Homo sapiens ZCCHC10 Zinc finger CCHC domain-containing protein 10

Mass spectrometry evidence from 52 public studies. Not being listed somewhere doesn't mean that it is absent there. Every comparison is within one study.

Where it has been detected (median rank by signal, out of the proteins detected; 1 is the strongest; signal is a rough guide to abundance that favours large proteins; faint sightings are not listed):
- PSN1 cells	rank 2800 of 8900 (1 study)
- K562 cells	rank 3500 of 7700 (3 studies, 3000 to 4300)
- HEK293 cells	rank 4200 of 8300 (4 studies, 3800 to 5000)
- Jurkat cells	rank 4100 of 7900 (2 studies, 3100 to 5200)
- HMC3 cells	rank 4200 of 8100 (2 studies, 2800 to 5700)
- HEK293T cells	rank 4700 of 8600 (5 studies, 3500 to 6200)
- HepG2 cells	rank 4700 of 8000 (6 studies, 3800 to 5300)
- A673 cells	rank 4400 of 6300 (1 study)
- HCT116 cells	rank 5100 of 8300 (1 study)
- T-REx-293 cells	rank 5300 of 8900 (1 study)
- HAP1 cells	rank 5400 of 9000 (2 studies, 5000 to 5800)
- iPSC-derived dopaminergic neurons	rank 5400 of 8800 (1 study)
- RC-K8 cells	rank 5200 of 7800 (1 study)
- Huh7 cells	rank 5400 of 8200 (3 studies, 4500 to 6100)
- Merkel cell carcinoma xenograft tumor (Homo sapiens with Mus musculus)	rank 6300 of 11000 (1 study)
- prostate cancer cells	rank 6000 of 9600 (1 study)
- HEK293 Flp-In cells	rank 5900 of 8400 (1 study)
- MDA-MB-468 cells	rank 7200 of 11000 (1 study)
- iPSC-derived cardiomyocytes	rank 7300 of 11000 (1 study)
- 1321N1 cells	rank 7500 of 11000 (1 study)

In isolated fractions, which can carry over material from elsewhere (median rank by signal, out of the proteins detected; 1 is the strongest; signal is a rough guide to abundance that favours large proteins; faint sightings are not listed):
- frontal cortex, sarkosyl-insoluble fraction	rank 570 of 2100 (1 study)
- HEK293F cells, nucleus	rank 1100 of 5100 (1 study)

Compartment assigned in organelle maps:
- nucleus	NCI-H1975 cells, NCI-H727 cells, HEK293 cells
- nucleus, including speckles	HCC827 cells, MCF7 cells
- nucleus, including nucleolus	NCI-H322 cells, U251 cells

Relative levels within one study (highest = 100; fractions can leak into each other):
- Jurkat cells 100, HEK293T cells 40, SK-N-AS cells 33, CAL-33 cells 32
- PH5CM-LTb1 cells 100, PH5CH-LTm cells 88, HepG2 cells 59, PH5CH cells 52, down to HuH-1 cells 27

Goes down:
- HA-tagged Orf9b expression vs mock, in wild-type cells [human HEK293 cells grown on galactose medium]: quantified only in WT mock (n=4)
- Ngn2-induced neurons (18 days) vs hiPSCs [human hiPSC-derived Ngn2-induced neurons vs human hiPSCs]: 5.4× (n=2)
- day 2 vs day 0 of neuronal differentiation [H9 human embryonic stem cells differentiating into induced neurons by NGN2 induction]: 1.6× (n=2)
- day 4 vs day 0 of neuronal differentiation [H9 human embryonic stem cells differentiating into induced neurons by NGN2 induction]: 1.5× (n=2)
- day 6 vs day 0 of neuronal differentiation [H9 human embryonic stem cells differentiating into induced neurons by NGN2 induction]: 1.8× (n=2)
- day 8 vs day 0 of neuronal differentiation [H9 human embryonic stem cells differentiating into induced neurons by NGN2 induction]: 1.8× (n=2)
- day 12 vs day 0 of neuronal differentiation [H9 human embryonic stem cells differentiating into induced neurons by NGN2 induction]: 1.7× (n=2)
- day 7 of neuronal differentiation vs undifferentiated iPSCs [human KOLF2.1J iPSCs differentiated into neurons in culture]: 1.8× (n=5)
- day 10 of neuronal differentiation vs undifferentiated iPSCs [human KOLF2.1J iPSCs differentiated into neurons in culture]: 1.9× (n=5)
- day 14 of neuronal differentiation vs undifferentiated iPSCs [human KOLF2.1J iPSCs differentiated into neurons in culture]: 1.9× (n=5)
- day 21 of neuronal differentiation vs undifferentiated iPSCs [human KOLF2.1J iPSCs differentiated into neurons in culture]: 2× (n=5)
- day 28 of neuronal differentiation vs undifferentiated iPSCs [human KOLF2.1J iPSCs differentiated into neurons in culture]: 3.8× (n=5)
- H1N1 (MOI 5, 48 h) vs mock infection [human iPSC-derived (KOLF2.1J) neurons differentiated for 21 days]: 2× (n=3)
- day 8 vs day 0 of neuronal induction, 2D culture [human ReNcell neural stem cells differentiated into neurons]: 1.6× (n=2)
- day 18 vs day 0 of neuronal induction, 2D culture [human ReNcell neural stem cells differentiated into neurons]: 1.8× (n=2)

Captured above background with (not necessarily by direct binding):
- GFP-TAF2-IDR pull-down vs control pull-down [anti-GFP pull-downs from human cultured cells]: 12× (n=4)
- SLC4A4 pull-down vs GFP alone [StrepTactin pull-downs from doxycycline-induced human HEK 293 cells overexpressing a Strep-HA-tagged bait]: quantified only in SLC4A4 (n=2)
- FLAG-CT45 pull-down vs FLAG alone [anti-FLAG pull-downs from human OVCAR5 cells]: 3.8× (n=3)
- RNF4-TULIP2 pull-down vs RNF4-TULIP2-ΔGG pull-down [Ni-NTA pull-downs of RNF4-TULIP2 constructs from human U2OS cells]: 3.6× (n=2)

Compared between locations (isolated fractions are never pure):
- nucleus vs cytosol, resting cells [Homo sapiens CD4+ T cells]: 4.7× higher (n=3)
- nuclear fraction vs cytoplasmic fraction [Homo sapiens HEK293F cells]: quantified only in nucleus input (n=4)
- nucleus vs whole cell input [human neural stem cells]: 2× higher (n=4)

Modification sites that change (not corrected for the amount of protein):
- S90 phosphorylation (Q8TBK6): 10% serum (10 min) vs untreated [human HaCaT cells]: 3.6× higher (n=4)